## GPAA1, GPI-anchor transamidase component GPAA1 in Homo sapiens (entries 1 to 287 of 575)

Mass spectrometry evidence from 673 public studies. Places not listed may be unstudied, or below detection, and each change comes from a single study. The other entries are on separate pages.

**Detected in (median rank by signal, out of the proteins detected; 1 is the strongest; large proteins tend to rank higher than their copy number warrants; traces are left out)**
NCI-H660 cells	rank 800 of 9500 (1 study)
IMR-90 cells	rank 950 of 7500 (1 study)
iPSC-derived astrocytes (Homo sapiens with JC polyomavirus)	rank 1000 of 7600 (1 study)
SaOS-2 cells	rank 970 of 7000 (1 study)
cardiac organoids	rank 910 of 5200 (2 studies, 56 to 1800)
temporal artery	rank 840 of 4200 (1 study)
Flp-In T-REx 293 cells	rank 1300 of 8300 (1 study)
iPSC-derived endothelial cells	rank 1200 of 6700 (1 study)
enteroids	rank 1100 of 6300 (1 study)
myotubes	rank 1000 of 4800 (1 study)
jejunal enteroids	rank 1300 of 6700 (1 study)
KURAMOCHI cells	rank 1100 of 5100 (1 study)
induced hepatocytes	rank 1200 of 5900 (1 study)
OE33 cells	rank 1200 of 5500 (1 study)
metastatic pancreatic ductal adenocarcinoma tumor	rank 1400 of 7000 (1 study)
glioma stem cells	rank 1400 of 7000 (3 studies, 770 to 4000)
diffuse intrinsic pontine glioma cells	rank 890 of 2600 (1 study)
Huh7 cells (Homo sapiens with MERS coronavirus)	rank 1400 of 6900 (1 study)
VL-17A cells	rank 1400 of 6100 (1 study)
OV231 cells	rank 1500 of 7200 (1 study)
germinal vesicle oocytes	rank 1400 of 6000 (1 study)
intestine	rank 920 of 2600 (1 study)
U-87 MG cells	rank 1600 of 7400 (3 studies, 1100 to 3500)
glioblastoma stem cells	rank 920 of 2500 (1 study)
iPSC-derived dopaminergic neurons	rank 1800 of 8800 (1 study)
iPSC-derived astrocytes	rank 1500 of 6800 (4 studies, 1300 to 1900)
IGROV1 cells	rank 1400 of 5200 (1 study)
TT cells	rank 1700 of 8100 (1 study)
intestinal organoid monolayers (Homo sapiens with microbial community)	rank 1500 of 6300 (1 study)
colon organoids	rank 1400 of 5400 (2 studies, 120 to 2700)
hepatic stellate cells	rank 1500 of 6400 (1 study)
H441 cells	rank 1700 of 7700 (2 studies, 1500 to 2000)
KM12SM cells	rank 1600 of 6700 (1 study)
skeletal muscle	rank 1400 of 4900 (2 studies, 710 to 2200)
skin tumor	rank 1700 of 6500 (1 study)
cardiac microtissue	rank 1200 of 3300 (1 study)
pancreatic duct-like organoids	rank 1500 of 5200 (2 studies, 1400 to 1600)
2-cell embryo	rank 1600 of 6100 (1 study)
iPSC-derived cardioids	rank 1400 of 4600 (1 study)
cultured cancer cells	rank 1900 of 8300 (1 study)
liver metastasis	rank 1800 of 7000 (1 study)
KM12C cells	rank 1800 of 6800 (1 study)
DU145 cells	rank 1700 of 6200 (2 studies, 1300 to 2100)
LGG275 astrocytoma cells	rank 1600 of 5300 (1 study)
proximal tubular epithelial cells	rank 1700 of 6400 (1 study)
NIH:OVCAR-3 cells	rank 1500 of 4900 (1 study)
prostate cancer cells	rank 2000 of 8400 (2 studies, 1900 to 2200)
liver sinusoidal endothelial cells	rank 1900 of 6800 (1 study)
anterior lens capsule	rank 1700 of 5500 (1 study)
LNCaP cells	rank 1800 of 6300 (4 studies, 1200 to 2500)
bile duct	rank 1600 of 4600 (1 study)
NUGC-4 cells	rank 1100 of 2300 (1 study)
OVSAHO cells	rank 1600 of 5000 (1 study)
OVCAR-3 cells	rank 2100 of 8700 (2 studies, 1300 to 3000)
high-grade glioma	rank 1600 of 4600 (1 study)
Calu-3 cells	rank 2000 of 7400 (2 studies, 1600 to 2400)
vertebra bone marrow	rank 1700 of 5400 (1 study)
skin fibroblasts	rank 1800 of 5700 (3 studies, 1000 to 3200)
granulosa cells	rank 1800 of 5700 (1 study)
SW1463 cells	rank 2200 of 8600 (1 study)
urothelial tumor cells	rank 1400 of 3700 (1 study)
Calu-3 cells (Homo sapiens with Severe acute respiratory syndrome coronavirus 2)	rank 2000 of 7400 (4 studies, 1400 to 2900)
valve interstitial cells	rank 2100 of 7600 (1 study)
MDA-MB-415 cells	rank 1500 of 4000 (1 study)
Huh7 cells (Homo sapiens with SARS coronavirus)	rank 1900 of 6500 (1 study)
JHOC-5 cells	rank 2000 of 6900 (2 studies, 1600 to 2400)
CD8+ CAR-T cells	rank 1900 of 6400 (1 study)
BE(2)-C cells	rank 2100 of 7400 (1 study)
medulloblastoma tumor	rank 2200 of 8300 (1 study)
CaOV3 cells	rank 1700 of 5000 (1 study)
cultured adipocytes	rank 1900 of 6000 (1 study)
HEK293A cells	rank 1600 of 4400 (1 study)
occipital artery	rank 1600 of 4200 (1 study)
T47D cells	rank 1900 of 5900 (3 studies, 910 to 2300)
jejunal enterocytes	rank 2000 of 6200 (1 study)
A375R cells	rank 1900 of 5600 (1 study)
thoracic aorta	rank 2100 of 6800 (1 study)
LP-1 cells	rank 2300 of 8100 (1 study)
cardiac fibroblasts	rank 1600 of 3900 (1 study)
skin	rank 1800 of 5000 (4 studies, 1500 to 3000)
astrocytes	rank 1800 of 4800 (2 studies, 1400 to 2300)
iPSC-derived neurons	rank 2300 of 7500 (4 studies, 1600 to 3000)
AML blasts	rank 2000 of 5800 (2 studies, 1100 to 2900)
iPSC-derived cortical neurons	rank 2000 of 5500 (2 studies, 1800 to 2200)
AC16 cells	rank 2200 of 6500 (2 studies, 1600 to 2700)
HCC1937 cells	rank 1700 of 4100 (1 study)
22Rv1 cells	rank 2000 of 5600 (6 studies, 1400 to 3000)
SNU-423 cells	rank 2200 of 6600 (1 study)
midbrain organoids	rank 2200 of 6300 (1 study)
neural stem cells	rank 2500 of 8400 (2 studies, 2500 to 2600)
colorectal tumor	rank 2500 of 8000 (2 studies, 1800 to 3200)
colorectal cancer organoids	rank 2200 of 6400 (1 study)
jejunal mucosa	rank 2200 of 6400 (1 study)
N/TERT-1 keratinocytes	rank 2300 of 6900 (1 study)
PEO1 cells	rank 2200 of 6300 (1 study)
small airway	rank 1400 of 2600 (1 study)
SW1710 cells	rank 1400 of 2500 (1 study)
SK-OV-3 cells	rank 2000 of 4900 (1 study)
RH36 cells	rank 1900 of 4300 (1 study)
pelvis bone marrow	rank 2100 of 5500 (1 study)
sperm	rank 2300 of 6300 (2 studies)
keratinocytes	rank 1900 of 4400 (2 studies, 1100 to 2700)
neuroepithelial stem cells	rank 1600 of 3200 (1 study)
Merkel cell carcinoma xenograft tumor (Homo sapiens with Mus musculus)	rank 3000 of 11000 (1 study)
iPSC-derived midbrain progenitor cells	rank 2400 of 6700 (1 study)
CD4+ T cells	rank 2600 of 7700 (2 studies, 1500 to 3600)
placenta barrier model	rank 2400 of 7000 (1 study)
MCF-7 cells	rank 2400 of 6500 (18 studies, middle half 2200 to 2800)
iPSC-derived neuronal cells	rank 2600 of 7600 (1 study)
HSC-6 cells	rank 1700 of 3200 (1 study)
adrenal gland	rank 2500 of 6900 (2 studies, 2300 to 2700)
A549 cells (Homo sapiens with Influenza B virus)	rank 2200 of 5300 (1 study)
cerebral organoids	rank 2400 of 6800 (5 studies, 580 to 3400)
ES-2 cells	rank 2100 of 4800 (1 study)
dentate gyrus	rank 2100 of 4900 (1 study)
OPM-2 cells	rank 2700 of 8100 (1 study)
AML cells	rank 2300 of 6000 (3 studies, 1900 to 2900)
osteoblasts	rank 2500 of 7100 (1 study)
bladder cancer cell lines	rank 2100 of 4900 (1 study)
stem cell-derived cardiomyocyte aggregates	rank 1900 of 4000 (1 study)
HBLAK cells	rank 1500 of 2400 (1 study)
MDA-MB-468 cells	rank 2800 of 8800 (2 studies, 2700 to 3000)
MKN45 cells	rank 1500 of 2400 (1 study)
HMy2.C1R cells	rank 2700 of 7700 (1 study)
brainstem	rank 1900 of 4000 (1 study)
Caco-2 cells	rank 2200 of 5200 (3 studies, 2100 to 3600)
exocrine pancreas	rank 2300 of 5800 (2 studies, 170 to 4500)
iPSC-derived midbrain dopaminergic neurons	rank 2500 of 6800 (2 studies, 2400 to 2700)
myospheres	rank 1500 of 2500 (1 study)
HSMM-C3 cells	rank 2000 of 4100 (1 study)
LS174T cells	rank 2400 of 6000 (1 study)
SNU-387 cells	rank 2500 of 6300 (2 studies, 1900 to 3100)
MV4-11 cells	rank 2600 of 7000 (4 studies, 1900 to 3800)
A549-ACE2 cells (Homo sapiens with Severe acute respiratory syndrome coronavirus 2)	rank 2400 of 6000 (2 studies, 2200 to 2600)
HFF-1 cells (Homo sapiens with Human betaherpesvirus 5)	rank 2200 of 5100 (1 study)
brain microvascular endothelial cells	rank 2200 of 5100 (4 studies, 1600 to 3300)
SK-MEL-147 cells	rank 2800 of 8000 (1 study)
T24 cells	rank 2500 of 6400 (2 studies, 2000 to 3000)
MFM223 and MDA-MB-231 cells	rank 2600 of 6900 (1 study)
RD cells	rank 2800 of 7700 (2 studies, 2300 to 3200)
PC-3 cells	rank 2600 of 6900 (7 studies, 1700 to 3900)
HMC3 cells	rank 2900 of 8100 (2 studies, 2100 to 3700)
dermal fibroblasts	rank 2400 of 5800 (5 studies, 1800 to 3000)
HEK293 Flp-In cells	rank 2900 of 8400 (1 study)
THP-1 cells	rank 2200 of 4600 (12 studies, middle half 2100 to 2500)
SU.86.86 cells	rank 2800 of 7900 (1 study)
differentiated neurons	rank 1800 of 3200 (1 study)
A549-hACE2 cells	rank 2600 of 6700 (1 study)
Hep3B2.1-7 cells	rank 2600 of 6600 (1 study)
MM1 cells	rank 2400 of 5600 (4 studies, 900 to 3200)
U251 cells	rank 2600 of 6600 (2 studies, 2400 to 2800)
gingival fibroblasts (Homo sapiens with Human alphaherpesvirus 1)	rank 2300 of 5200 (1 study)
A2780 cells	rank 2600 of 6300 (2 studies, 2100 to 3000)
COR-L24 cells	rank 3000 of 8500 (1 study)
induced neurons	rank 3000 of 8700 (2 studies, 2600 to 3400)
U2OS cells	rank 2600 of 6700 (11 studies, middle half 2200 to 3100)
iPSC-derived neural cells	rank 2900 of 8300 (1 study)
SCC-25 cells	rank 1800 of 3300 (1 study)
iPSC-derived cardiomyocytes	rank 2600 of 6500 (3 studies, 2100 to 3000)
NCI-H292 cells	rank 2500 of 6000 (1 study)
A549-hACE2 cells (Homo sapiens with Severe acute respiratory syndrome coronavirus 2)	rank 2700 of 6700 (1 study)
A549-ACE2 cells (Homo sapiens with Severe acute respiratory syndrome-related coronavirus)	rank 2500 of 5700 (1 study)
UPMM3 cells	rank 1800 of 3200 (1 study)
BT-20 cells	rank 2500 of 6000 (2 studies, 1500 to 3600)
urothelial tumoroids	rank 2000 of 3800 (1 study)
HFF-1 cells	rank 2800 of 7200 (2 studies, 2500 to 3000)
pancreatic cancer cells	rank 2600 of 6300 (3 studies, 2100 to 4100)
HepG2 cells	rank 2700 of 6700 (17 studies, middle half 2300 to 3000)
iPSC-derived cardiomyocyte differentiation culture	rank 2200 of 4400 (1 study)
fibroblasts	rank 2500 of 6000 (4 studies, 1800 to 5000)
A375 cells	rank 2600 of 6100 (9 studies, middle half 1900 to 3500)
white matter	rank 2700 of 6900 (1 study)
SK-MEL-28 cells	rank 2700 of 7000 (2 studies, 2200 to 3300)
EGI-1 cells	rank 2500 of 5800 (1 study)
Huh7 cells	rank 2800 of 7400 (9 studies, middle half 2000 to 3700)
endothelial colony forming cells	rank 3000 of 8300 (1 study)
K029A cells	rank 2700 of 6600 (1 study)
PNT1A cells	rank 2400 of 5300 (1 study)
LNCaP AI cells	rank 2700 of 6700 (1 study)
pleura	rank 2500 of 5500 (1 study)
Purkinje cells	rank 1900 of 3400 (1 study)
CuFi-5 cells	rank 2000 of 3700 (1 study)
interventricular septum	rank 2400 of 5400 (1 study)
melanoma tumor	rank 1700 of 2700 (1 study)
Huh7 cells (Homo sapiens with Severe acute respiratory syndrome coronavirus 2)	rank 2900 of 7600 (1 study)
A549-ACE2 cells	rank 2600 of 6000 (2 studies, 2400 to 2700)
cholangiocytes	rank 2900 of 7500 (1 study)
SK-MEL-2 cells	rank 2700 of 6600 (1 study)
WM239A cells	rank 2800 of 7200 (1 study)
retinal pigment epithelium	rank 2800 of 7100 (1 study)
placental villi	rank 1900 of 3200 (1 study)
DAOY cells	rank 2600 of 5900 (2 studies, 2500 to 2700)
sputum	rank 1700 of 2600 (1 study)
pelvis	rank 2500 of 5400 (1 study)
Caco-2 cells (Homo sapiens with Severe acute respiratory syndrome coronavirus 2)	rank 2400 of 5200 (3 studies, 2100 to 3500)
QBI-293 cells	rank 2800 of 7000 (1 study)
PSN1 cells	rank 3200 of 8900 (1 study)
MOLM-13 cells	rank 3000 of 7600 (2 studies, 2500 to 3400)
NCI-H2030 cells	rank 2500 of 5600 (2 studies, 2500 to 2600)
olfactory mucosa	rank 2000 of 3300 (1 study)
EA.hy926 cells	rank 3000 of 7900 (2 studies, 2000 to 4000)
T-REx-293 cells	rank 2900 of 7100 (2 studies, 2400 to 3400)
K562 cells	rank 2900 of 7000 (13 studies, middle half 2500 to 3200)
HEL cells	rank 2500 of 5500 (1 study)
HT-1080 cells	rank 3200 of 8500 (2 studies, 2100 to 4200)
cytotrophoblast progenitor cells	rank 1900 of 2900 (1 study)
Capan-2 cells	rank 2400 of 4900 (1 study)
HaCaT cells	rank 3300 of 9000 (2 studies, 3200 to 3300)
HT-29 cells	rank 3000 of 7500 (5 studies, 1300 to 4700)
SW480 cells	rank 3000 of 7400 (6 studies, 2200 to 5000)
foreskin fibroblasts	rank 2500 of 5100 (2 studies, 1100 to 3900)
astrocytes (Homo sapiens with Human immunodeficiency virus 1 with Severe acute respiratory syndrome coronavirus 2)	rank 2600 of 5600 (1 study)
HAP1 cells	rank 2900 of 7100 (9 studies, middle half 2600 to 3700)
TIG-3 cells	rank 2900 of 6700 (1 study)
induced pluripotent stem cells	rank 3100 of 7700 (14 studies, middle half 2400 to 3800)
medulloblastoma	rank 3100 of 7700 (2 studies, 2100 to 4000)
honeycomb cyst airway	rank 2100 of 3500 (1 study)
soleus muscle	rank 2100 of 3600 (1 study)
LPS141 cells	rank 2900 of 6600 (1 study)
brain	rank 2600 of 5500 (2 studies, 1500 to 3700)
MCF7 and T47D cells	rank 3000 of 7400 (1 study)
Hs 578T cells	rank 2700 of 5800 (1 study)
Ramos cells	rank 2900 of 6700 (2 studies, 1400 to 4400)
A431 cells	rank 3100 of 7900 (3 studies, 2000 to 4000)
HL-60 cells	rank 2700 of 5700 (3 studies, 2500 to 3000)
gastric cancer cell lines	rank 3100 of 7500 (1 study)
fibroblastic foci	rank 1800 of 2700 (1 study)
astrocytes (Homo sapiens with Severe acute respiratory syndrome coronavirus 2)	rank 2700 of 5600 (1 study)
HK-2 cells	rank 2400 of 4600 (2 studies, 2100 to 2700)
lung tumor	rank 3000 of 6800 (2 studies, 2200 to 3700)
endothelial cells	rank 2400 of 4300 (1 study)
prostate cancer organoids	rank 3000 of 7100 (1 study)
lentoid bodies	rank 3400 of 8700 (1 study)
MDA-MB-231 cells	rank 2900 of 6400 (14 studies, middle half 1700 to 3500)
heart	rank 2100 of 3500 (2 studies, 1800 to 2500)
blood neutrophils	rank 2300 of 4000 (6 studies, 1500 to 2500)
iPSC-derived macrophages	rank 3100 of 7200 (2 studies, 2300 to 3900)
placental villi (Homo sapiens with Zika virus)	rank 2100 of 3200 (1 study)
LUHMES cells	rank 2500 of 4700 (2 studies, 2200 to 2800)
cortical organoids	rank 2600 of 4900 (4 studies, 2300 to 3800)
breast tumor	rank 2500 of 4600 (5 studies, 490 to 3400)
limbal epithelial stem cells	rank 2300 of 4100 (1 study)
KM12 cells	rank 3000 of 6700 (1 study)
HEK293 cells	rank 3100 of 7100 (26 studies, middle half 2600 to 3800)
A549 cells (Homo sapiens with Influenza A virus)	rank 3400 of 8600 (3 studies, 2000 to 5300)
transplanted colon organoids	rank 2500 of 4700 (1 study)
HCCLM3 cells	rank 2800 of 5800 (1 study)
HPAC cells	rank 2900 of 6100 (1 study)
leukemic stem/progenitor cells	rank 3300 of 7800 (1 study)
NB1 cells	rank 3400 of 8300 (2 studies, 3300 to 3500)
giant cell tumor of bone cells	rank 3100 of 7000 (1 study)
bone marrow mesenchymal stem cells	rank 2800 of 5500 (2 studies, 2600 to 3000)
3D bone model	rank 2200 of 3300 (1 study)
colon goblet cells	rank 3100 of 6800 (1 study)
head and neck squamous cell carcinoma tumor	rank 3600 of 9200 (1 study)
ME-1 cells	rank 2800 of 5800 (1 study)
lung adenocarcinoma cells	rank 3200 of 7100 (2 studies, 3000 to 3300)
VCaP cells	rank 3000 of 6300 (2 studies, 2400 to 3600)
NCI-H1975 cells	rank 3300 of 7900 (1 study)
aortic smooth muscle cells	rank 2700 of 5300 (1 study)
MRC-5 cells	rank 2900 of 5900 (1 study)
kidney tubular epithelial cells	rank 3600 of 9200 (1 study)
MelJuSo cells	rank 3100 of 6700 (1 study)
MCF10A cells	rank 3200 of 7300 (4 studies, 2200 to 3800)
THP-1 macrophages	rank 2800 of 5500 (5 studies, 1500 to 3800)
low-density neutrophils	rank 2200 of 3200 (1 study)
kidney	rank 2800 of 5400 (2 studies, 2500 to 3100)
MRC-5 cells (Homo sapiens with Simian adenovirus Y25 with Severe acute respiratory syndrome coronavirus 2)	rank 2900 of 5900 (1 study)
blood outgrowth endothelial cells	rank 3500 of 8300 (1 study)
umbilical vein endothelial cells	rank 2900 of 5900 (3 studies, 2500 to 3400)
intermediate monocytes	rank 2400 of 4100 (1 study)
KCNR cells	rank 3600 of 8700 (1 study)
HUVEC	rank 3300 of 7500 (4 studies, 1400 to 4000)
A673 cells	rank 2900 of 5900 (2 studies, 2700 to 3200)
GAMG cells	rank 3200 of 7000 (2 studies, 3100 to 3300)
A1847 cells	rank 2500 of 4400 (1 study)
LM2 cells	rank 3300 of 7400 (1 study)
HEK293T cells	rank 3100 of 6400 (19 studies, middle half 2600 to 3400)
SK-N-BE(2) cells	rank 3100 of 6600 (2 studies, 2900 to 3300)
kidney tubules	rank 2700 of 5000 (1 study)
HPNE cells	rank 2700 of 4900 (1 study)
293T cells	rank 3400 of 7600 (1 study)
BLM cells	rank 3400 of 7700 (1 study)
MO3.13 cells	rank 2200 of 3200 (1 study)
A549 cells (Homo sapiens with Simian adenovirus Y25 with Severe acute respiratory syndrome coronavirus 2)	rank 3100 of 6400 (1 study)
breast	rank 3300 of 7300 (1 study)
pancreas	rank 3100 of 6200 (1 study)